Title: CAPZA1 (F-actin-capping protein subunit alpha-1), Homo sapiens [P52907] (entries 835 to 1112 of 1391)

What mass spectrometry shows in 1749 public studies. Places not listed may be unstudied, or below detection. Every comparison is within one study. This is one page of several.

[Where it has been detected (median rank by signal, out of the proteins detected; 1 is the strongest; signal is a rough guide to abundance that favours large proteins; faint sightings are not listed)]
kidney tubulointerstitium [rank 1400 of 6800 (1 study)]
NP/inner annulus fibrosus [rank 540 of 990 (1 study)]
hepatocyte spheroids [rank 970 of 3200 (3 studies, 930 to 1000)]
HFF cells infected with parasites (Toxoplasma gondii with Homo sapiens) [rank 1100 of 4000 (1 study)]
pancreatic neuroendocrine neoplasm [rank 1500 of 7000 (1 study)]
type 1 skeletal muscle fibers [rank 760 of 1900 (1 study)]
HFFF-TERT fibroblasts (Homo sapiens with Human betaherpesvirus 5) [rank 1500 of 7000 (2 studies, 1000 to 1900)]
urine [rank 810 of 2100 (6 studies, 350 to 1600)]
NCI-H292 cells [rank 790 of 2000 (1 study)]
Huh7 cells (Homo sapiens with MERS coronavirus) [rank 1500 of 6900 (1 study)]
saliva (microbial community with Homo sapiens) [rank 600 of 1100 (1 study)]
MKN cells [rank 850 of 2200 (1 study)]
hippocampal graft (Homo sapiens with Mus musculus) [rank 1600 of 7600 (1 study)]
embryoid bodies [rank 1500 of 7200 (1 study)]
gastric tumor stroma [rank 720 of 1500 (1 study)]
skin mast cells [rank 980 of 2900 (1 study)]
CHME3 cells [rank 1100 of 3800 (1 study)]
mesangial cells [rank 1500 of 6800 (1 study)]
cancer cell lines [rank 1500 of 6900 (2 studies, 1500 to 1600)]
oocytes [rank 810 of 1900 (1 study)]
small intestine epithelium [rank 560 of 890 (1 study)]
iPSC-derived astrocytes (Homo sapiens with JC polyomavirus) [rank 1600 of 7600 (1 study)]
pancreatic islets [rank 1300 of 4700 (3 studies, 400 to 1500)]
inner annulus fibrosus [rank 590 of 970 (1 study)]
VM-Cub-1 cells [rank 920 of 2400 (1 study)]
hepatocytes [rank 1100 of 3500 (7 studies, 1000 to 1400)]
temporal cortex [rank 1300 of 4800 (2 studies, 1000 to 1600)]
HFFF2 cells (Homo sapiens with Human betaherpesvirus 5) [rank 1600 of 6800 (1 study)]
Huh7 cells (Homo sapiens with SARS coronavirus) [rank 1500 of 6500 (1 study)]
iPSC-derived neuronal cells [rank 1700 of 7600 (1 study)]
air-liquid interface bronchial epithelial cultures (Homo sapiens with Rhinovirus C) [rank 840 of 1900 (1 study)]
GSC456 glioblastoma stem cells [rank 1600 of 7000 (1 study)]
meningioma [rank 630 of 1100 (3 studies, 180 to 750)]
NCI-H929 cells [rank 1800 of 8500 (1 study)]
urothelial cells (Homo sapiens with BK polyomavirus) [rank 1700 of 7500 (1 study)]
retina [rank 1200 of 4100 (2 studies, 720 to 1800)]
OKF6/TERT1 cells [rank 1300 of 4100 (1 study)]
urothelial cells [rank 1700 of 7500 (1 study)]
stem cell-derived cerebral organoids [rank 1500 of 5600 (1 study)]
cervical squamous cell carcinoma cells [rank 1600 of 6300 (1 study)]
ventricular zone [rank 1000 of 2600 (1 study)]
differentiated neurons [rank 1100 of 3200 (1 study)]
dental plaque (microbial community with Homo sapiens) [rank 1000 of 2500 (1 study)]
HD-MB03 cells [rank 1300 of 4300 (2 studies, 910 to 1800)]
HBLAK cells [rank 1000 of 2400 (1 study)]
prefrontal cortex [rank 840 of 1600 (3 studies, 420 to 890)]
cerebrospinal fluid [rank 670 of 1000 (1 study)]
intervertebral disc [rank 790 of 1400 (1 study)]
parietal cortex [rank 1300 of 3700 (1 study)]
muscle-tendon tissue [rank 1200 of 3000 (1 study)]
MKN45 cells [rank 1100 of 2400 (1 study)]
epithelial cells [rank 1100 of 2900 (1 study)]
ovarian clear cell carcinoma cells [rank 1700 of 6100 (1 study)]
pheochromocytoma cells [rank 1300 of 3600 (1 study)]
interventricular septum [rank 1600 of 5400 (1 study)]
amniotic fluid cells [rank 930 of 1800 (3 studies, 350 to 1100)]
HCCLM3 cells [rank 1700 of 5800 (1 study)]
blood plasma [rank 730 of 1100 (2 studies, 650 to 810)]
HepaRG cells [rank 1100 of 2200 (3 studies, 950 to 1200)]
breast cell lines [rank 1100 of 2300 (1 study)]
internal thoracic artery endothelial cells [rank 1300 of 3000 (1 study)]
cortical plate [rank 1200 of 2600 (1 study)]
right atrium [rank 1800 of 5200 (2 studies, 1600 to 2000)]
K029A cells [rank 2000 of 6600 (1 study)]
proximal tubular epithelial cells [rank 2000 of 6400 (1 study)]
synovial membrane [rank 2200 of 7000 (1 study)]
dentate gyrus [rank 1800 of 4900 (1 study)]
osteoblasts [rank 2300 of 7100 (1 study)]
renal proximal tubular epithelial cells (Homo sapiens with BK polyomavirus) [rank 2400 of 7500 (1 study)]
renal proximal tubular epithelial cells [rank 2400 of 7500 (1 study)]
left atrium [rank 2000 of 5300 (1 study)]
OE33 cells [rank 1900 of 4600 (2 studies, 1700 to 2000)]
SNU-423 cells [rank 2300 of 6600 (1 study)]
heart left ventricle [rank 2100 of 5500 (3 studies, 1200 to 2200)]
SF188 cells [rank 1500 of 2800 (1 study)]
nasal mucosa [rank 1400 of 2400 (2 studies, 530 to 2300)]
trigeminal ganglion [rank 1400 of 2300 (1 study)]
pleura [rank 2200 of 5500 (1 study)]
skeletal muscle fibers [rank 1400 of 2200 (5 studies, 660 to 1900)]
Hep3B2.1-7 cells [rank 2400 of 6600 (1 study)]
prostate tumor orthograft (Homo sapiens with Mus musculus) [rank 1600 of 2700 (1 study)]
SEM cells [rank 2800 of 8100 (1 study)]
osteosarcoma cells [rank 2700 of 7100 (1 study)]
occipital artery [rank 2100 of 4200 (1 study)]
left ventricle myocardium [rank 1800 of 2800 (1 study)]
giant cell tumor of bone cells [rank 2800 of 7000 (1 study)]
D283 Med cells [rank 3400 of 9600 (1 study)]
myocardium [rank 2000 of 2800 (1 study)]
LNCaP AI cells [rank 3100 of 6700 (1 study)]
temporal artery [rank 2400 of 4200 (1 study)]
KCNR cells [rank 3800 of 8700 (1 study)]
MAST109 cells [rank 4400 of 8700 (1 study)]
Mast97 cells [rank 4500 of 8700 (1 study)]

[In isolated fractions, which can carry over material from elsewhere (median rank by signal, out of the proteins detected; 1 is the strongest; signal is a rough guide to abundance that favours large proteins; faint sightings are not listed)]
THP-1 macrophages, lipid droplets [rank 50 of 1600 (1 study)]
activated naive B cells, organelles [rank 32 of 470 (1 study)]
THP-1 cells, culture medium [rank 70 of 2000 (1 study)]
activated naive B cells, nucleus [rank 15 of 86 (1 study)]
HEK293F cells, nucleus [rank 120 of 5100 (1 study)]
foreskin fibroblasts, nucleus [rank 120 of 4500 (1 study)]
iPSC-derived motor neurons, synaptosomes [rank 110 of 3300 (1 study)]
engineered vascular tissue, ECM-enriched extract (guanidine) [rank 180 of 7800 (1 study)]
MDA-MB-231 cells, cytosol [rank 140 of 4200 (1 study)]
BLaER1 cells, chromatin [rank 160 of 4800 (1 study)]
neutrophils, cytosol [rank 72 of 980 (2 studies, 55 to 89)]
HEK293F cells, cytoplasm [rank 180 of 5700 (1 study)]
breast cancer cell lines, culture medium [rank 94 of 1500 (1 study)]
iPSC-derived cardiac fibroblast matrix, decellularized extracellular matrix [rank 190 of 5700 (1 study)]
U937 cells, culture medium [rank 120 of 2100 (1 study)]
MDA-MB-231 cells, membranes [rank 180 of 4300 (1 study)]
iPSC-derived astrocytes, extracellular vesicles [rank 160 of 3600 (1 study)]
MIA PaCa-2 cells, soluble fraction [rank 120 of 2000 (1 study)]
MDA-MB-231 cells, nucleus [rank 190 of 4600 (1 study)]
iPSC-derived astrocytes, extracellular vesicles (Homo sapiens with JC polyomavirus) [rank 180 of 3600 (1 study)]
MDS-L cells, nucleus [rank 150 of 2400 (1 study)]
CD4+ T cells, extracellular vesicles [rank 100 of 1000 (1 study)]
BEAS-2B cells, cytoplasm [rank 200 of 3800 (1 study)]
apoptotic bodies, extracellular vesicles [rank 160 of 2200 (1 study)]
MCF10A cells, extracellular vesicles [rank 130 of 1300 (2 studies, 110 to 140)]
foreskin fibroblasts, cytoplasm [rank 270 of 5900 (1 study)]
HUVEC, culture medium [rank 200 of 3100 (1 study)]
monocyte-derived macrophages, culture medium [rank 110 of 930 (1 study)]
regulatory T cells, extracellular vesicles [rank 110 of 840 (1 study)]
platelets, extracellular vesicles [rank 100 of 810 (1 study)]
seminal plasma, extracellular vesicles [rank 180 of 2200 (1 study)]
KG-1a cells, SMA-resistant membranes [rank 190 of 2700 (1 study)]
activated naive B cells, cytoplasm [rank 89 of 560 (1 study)]
THP-1 macrophages, culture medium [rank 120 of 970 (3 studies, 120 to 180)]
pancreatic cells, culture medium [rank 75 of 370 (1 study)]
engineered vascular tissue, soluble extract [rank 370 of 8100 (1 study)]
HCT116 cells, culture medium [rank 210 of 2400 (2 studies, 180 to 240)]
LS1034 cells, culture medium [rank 320 of 5700 (1 study)]
BEAS-2B cells, nucleus [rank 250 of 3600 (1 study)]
BxPC-3 cells, culture medium [rank 210 of 2600 (1 study)]
HEK293F cells, cytosol [rank 230 of 2900 (1 study)]
trophectoderm stem cells, extracellular vesicles [rank 200 of 2300 (1 study)]
dermal fibroblasts, extracellular matrix [rank 160 of 1400 (1 study)]
KE-37 cells, centrosomes [rank 240 of 3000 (1 study)]
MT-2 cells, culture medium (Homo sapiens with human T-lymphotropic virus 1) [rank 130 of 830 (1 study)]
T cells, extracellular vesicles [rank 100 of 560 (1 study)]
PLB-985 cells, extracellular vesicles [rank 170 of 1500 (1 study)]
vascular smooth muscle cells, extracellular vesicles [rank 280 of 3900 (1 study)]
JEG-3 cells, extracellular vesicles (Homo sapiens with Zika virus) [rank 180 of 1600 (1 study)]
adipose-derived mesenchymal stromal cells, culture medium [rank 280 of 3700 (2 studies, 200 to 360)]
CD8+ T cells, extracellular vesicles [rank 110 of 580 (1 study)]
JEG-3 cells, extracellular vesicles [rank 190 of 1600 (1 study)]
PLB-985 cells, extracellular vesicles (Homo sapiens with Aspergillus fumigatus) [rank 180 of 1500 (1 study)]
pancreatic stellate cells, culture medium [rank 220 of 2100 (1 study)]
NB-EBC1 cells, plasma membrane [rank 340 of 5000 (1 study)]
HPDE cells, culture medium [rank 210 of 2000 (1 study)]
HUVEC, extracellular vesicles (Homo sapiens with Zika virus) [rank 120 of 660 (1 study)]
MOLM-14 cells, extracellular vesicles [rank 260 of 2800 (1 study)]
MCF-7 cells, extracellular vesicles [rank 230 of 2300 (2 studies, 110 to 360)]
NCI-H358 cells in decellularized lung scaffold, extracellular matrix extract (Homo sapiens with Rattus norvegicus) [rank 270 of 3000 (1 study)]
MDA-MB-231 cells, sheddome supernatant [rank 230 of 2100 (1 study)]
HCT116 cells, cytoplasm [rank 280 of 3000 (2 studies, 260 to 290)]
3D bone model, culture medium [rank 240 of 2300 (1 study)]
primary NK cells, extracellular vesicles [rank 220 of 1700 (1 study)]
glioblastoma cells, mitochondria-associated membranes [rank 450 of 7500 (1 study)]
coronary artery endothelial cells, nucleus [rank 180 of 1200 (1 study)]
circulating angiogenic cells, culture medium [rank 180 of 1100 (1 study)]
fibroblasts, cytosol (Homo sapiens with Murine respirovirus) [rank 410 of 5900 (1 study)]
fibroblasts, cytosol [rank 410 of 6100 (1 study)]
iPSC-derived astrocytes, culture medium [rank 300 of 3100 (1 study)]
NBL-S cells, plasma membrane [rank 370 of 4800 (1 study)]
HT-29 cells, culture medium [rank 250 of 2200 (1 study)]
Jurkat cells, extracellular vesicles [rank 300 of 3100 (2 studies, 250 to 360)]
endothelial cell-pericyte junctions, cell-cell junctions [rank 140 of 630 (1 study)]
REH cells, nucleus [rank 210 of 1400 (1 study)]
16HBE14o- cells, extracellular vesicles [rank 190 of 1200 (1 study)]
NGP cells, plasma membrane [rank 420 of 5500 (1 study)]
A431 cells, culture medium [rank 190 of 1100 (1 study)]
U2OS cells, microtubule-enriched residue [rank 300 of 2800 (1 study)]
U2OS cells, nucleus [rank 230 of 1600 (1 study)]
fetal cortex cerebroids, cellular CHAPS-soluble fraction [rank 300 of 2700 (1 study)]
A3.01 cells, extracellular vesicles [rank 160 of 770 (1 study)]
umbilical vein endothelial cells, mitochondria (Homo sapiens with Acinetobacter baumannii) [rank 300 of 2600 (1 study)]
C91/PL cells, virions (Homo sapiens with Human T-lymphotropic virus 1) [rank 270 of 2100 (1 study)]
IMR-90 cells, soluble fraction [rank 500 of 7100 (1 study)]
brain microvascular endothelial cells, culture medium [rank 240 of 1700 (1 study)]
pancreatic ductal adenocarcinoma cells, secretome [rank 330 of 3100 (1 study)]
natural killer cells, extracellular vesicles [rank 160 of 700 (1 study)]
SK-OV-3 cells, extracellular vesicles [rank 200 of 1200 (1 study)]
SW480 cells, extracellular vesicles [rank 240 of 1600 (2 studies, 84 to 400)]
MIA PaCa-2 cells, culture medium [rank 310 of 2600 (2 studies, 260 to 360)]
myotubes, culture medium [rank 300 of 2500 (1 study)]
SiHa cells, cytoplasm [rank 280 of 2200 (1 study)]
Caco-2 cells, extracellular vesicles [rank 250 of 1700 (1 study)]
induced pluripotent stem cells, culture medium [rank 240 of 1600 (1 study)]
HNSCC cell lines, culture medium [rank 340 of 3000 (1 study)]
NLF cells, plasma membrane [rank 410 of 4300 (1 study)]
MDA-MB-231 cells, culture medium [rank 300 of 2300 (2 studies, 270 to 340)]
neutrophils, neutrophil extracellular traps [rank 160 of 640 (1 study)]
U2OS cells, chromatin [rank 380 of 3600 (2 studies, 360 to 400)]
retina, extracellular vesicles [rank 230 of 1300 (1 study)]
ascites, extracellular vesicles [rank 260 of 1600 (2 studies, 250 to 260)]
WI-26 fibroblasts, culture medium [rank 290 of 2000 (1 study)]
U2OS cells, mitochondrial membranes [rank 390 of 3600 (1 study)]
HS-5 cells, culture medium [rank 280 of 1900 (1 study)]
HCT116 cells, membranes [rank 400 of 3800 (1 study)]
HCT116 cells, extracellular vesicles [rank 280 of 1800 (1 study)]
Jurkat cells, SMA-resistant membranes [rank 250 of 1500 (1 study)]
BJ fibroblasts, protein aggregates [rank 250 of 1500 (1 study)]
HEK293 cells, cytosol [rank 390 of 3500 (1 study)]
virions (Human betaherpesvirus 5 with Homo sapiens) [rank 310 of 2300 (2 studies, 310 to 320)]
LN-308 cells, culture medium [rank 210 of 1100 (1 study)]
leukocyte- and platelet-rich fibrin, culture medium [rank 200 of 900 (1 study)]
blood plasma, depleted of abundant proteins [rank 420 of 3900 (2 studies, 210 to 620)]
SK-N-BE(2)-C cells, plasma membrane [rank 470 of 4900 (1 study)]
1411H cells, culture medium [rank 210 of 990 (1 study)]
HL-60 cells, SMA-resistant membranes [rank 250 of 1400 (1 study)]
fibroblasts, mitochondria-enriched membranes [rank 380 of 3100 (1 study)]
COLO 205 cells, culture medium [rank 320 of 2200 (1 study)]
cardiac progenitor cells, extracellular vesicles [rank 230 of 1100 (2 studies, 150 to 300)]
COLO 205 cells, extracellular vesicles [rank 320 of 2100 (1 study)]
blood, depleted of abundant proteins [rank 190 of 710 (1 study)]
red blood cells, membranes [rank 200 of 770 (2 studies, 130 to 260)]
mammary epithelial cells, ribosomes [rank 210 of 880 (1 study)]
SH-SY5Y cells, extracellular neuromelanin-like granules [rank 310 of 1900 (1 study)]
liver, RIPA-insoluble fraction [rank 290 of 1600 (1 study)]
K562 cells, lysosomal insoluble fraction [rank 440 of 3600 (1 study)]
lung, soluble fraction [rank 350 of 2300 (1 study)]
umbilical vein endothelial cells, mitochondria [rank 390 of 2900 (1 study)]
HT-29 cells, extracellular vesicles [rank 350 of 2300 (1 study)]
LAPC-4 cells, extracellular vesicles [rank 550 of 5600 (1 study)]
amniotic fluid, extracellular vesicles [rank 420 of 3400 (3 studies, 400 to 690)]
HUVEC, extracellular matrix deposit [rank 310 of 1700 (1 study)]
pancreatic cancer cells, culture medium [rank 270 of 1300 (1 study)]
bone marrow, extracellular vesicles [rank 230 of 950 (1 study)]
aortic valve, extracellular vesicles [rank 230 of 900 (1 study)]
MEG-01 cells, secretome [rank 370 of 2300 (1 study)]
AC16 cells, extracellular vesicles [rank 340 of 2000 (1 study)]
A549 cells, nucleus [rank 300 of 1500 (1 study)]
OE21 cells, culture medium [rank 270 of 1200 (1 study)]
IMR-5 cells, plasma membrane [rank 520 of 4500 (1 study)]
cancer-associated myofibroblasts, culture medium [rank 250 of 1000 (1 study)]
LoVo cells, culture medium [rank 360 of 2100 (1 study)]
platelets, secretome [rank 350 of 1900 (1 study)]
16HBE14o- cells, microvesicles [rank 490 of 3800 (1 study)]
neuroblastoma xenograft, plasma membrane [rank 530 of 4300 (1 study)]
SK-N-AS cells, plasma membrane [rank 540 of 4400 (1 study)]
blood plasma, extracellular vesicles [rank 410 of 2500 (3 studies, 190 to 420)]
PANC-1 cells, culture medium [rank 380 of 2200 (2 studies, 350 to 410)]
HIPEC cells, extracellular vesicles [rank 390 of 2200 (1 study)]
MDA-MB-231 cells, extracellular vesicles [rank 360 of 2000 (4 studies, 200 to 450)]
RKO cells, culture medium [rank 390 of 2200 (1 study)]
HEK293F cells, microsomes [rank 490 of 3500 (1 study)]
ASC52telo cells, extracellular vesicles [rank 500 of 3700 (1 study)]
HEK293T cells, microsomes [rank 660 of 6400 (1 study)]
Man-13 embryonic stem cells, culture medium [rank 400 of 2300 (1 study)]
MCF-12F cells, mitochondria [rank 380 of 2100 (1 study)]
wound fluid, peptide fraction (<30 kDa filtrate) [rank 240 of 840 (1 study)]
HEK293F cells, sucrose cushion pellet [rank 380 of 2000 (1 study)]
naive pluripotent stem cells, chromatin [rank 640 of 5600 (1 study)]
urine, extracellular vesicles [rank 350 of 1700 (3 studies, 310 to 660)]
brain microvascular endothelial cells, extracellular vesicles (Homo sapiens with Escherichia coli) [rank 300 of 1200 (1 study)]
keratinocytes, culture medium [rank 350 of 1600 (1 study)]
DOK cells, migrasomes [rank 410 of 2300 (1 study)]
hemodialysis filter membrane eluate, eluate [rank 280 of 1000 (1 study)]
HBEC34-KT cells, culture medium [rank 320 of 1400 (1 study)]
kidney organoids, cellular fraction [rank 560 of 4100 (1 study)]
MRC-5 cells, membranes [rank 460 of 2800 (1 study)]
PC-3 cells, extracellular vesicles [rank 530 of 3600 (1 study)]
fibroblasts, mitochondria [rank 430 of 2300 (1 study)]
SW480 cells, culture medium [rank 540 of 3700 (2 studies, 470 to 600)]
Expi293F cells, extracellular vesicles [rank 480 of 2900 (1 study)]
HIPEC cells, extracellular vesicles (Homo sapiens with Human betaherpesvirus 5) [rank 420 of 2300 (1 study)]
A549 cells, early endosomes (Homo sapiens with Influenza A virus) [rank 770 of 7400 (1 study)]
IMR-90 cells, lysosomes [rank 330 of 1300 (1 study)]
MDA-MB-468 cells, culture medium [rank 440 of 2400 (1 study)]
OMM2.5 cells, extracellular vesicles [rank 360 of 1600 (1 study)]
LNCaP cells, extracellular vesicles [rank 560 of 3800 (1 study)]
HepG2 cells, culture medium [rank 310 of 1100 (1 study)]
16HBE14o- cells, microvesicles (Homo sapiens with Mycobacteroides abscessus) [rank 620 of 4500 (1 study)]
HEK293 cells, culture medium [rank 400 of 1900 (2 studies, 350 to 450)]
keratinocytes, integrin adhesion complexes [rank 350 of 1500 (1 study)]
rhabdomyosarcoma cells, membranes [rank 620 of 4500 (1 study)]
SU-DHL-5 cells, chromatin [rank 550 of 3400 (1 study)]
MIA PaCa-2 cells, membranes [rank 450 of 2300 (1 study)]